**snrnp70 U1 small nuclear ribonucleoprotein 70 kDa, Danio rerio**

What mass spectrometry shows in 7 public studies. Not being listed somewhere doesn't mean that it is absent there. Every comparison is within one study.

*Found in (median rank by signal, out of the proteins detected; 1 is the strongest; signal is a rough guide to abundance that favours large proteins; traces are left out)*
PAC2 cells: #970 of 6400 (1 study)
liver: #970 of 5200 (1 study)
endothelial cells: #870 of 2000 (1 study)
larval trunk: #1500 of 5700 (1 study)
embryo: #1300 of 3800 (1 study)
ventricle: #2300 of 5000 (1 study)
atrium: #2400 of 5300 (1 study)
sperm: #3200 of 4700 (1 study)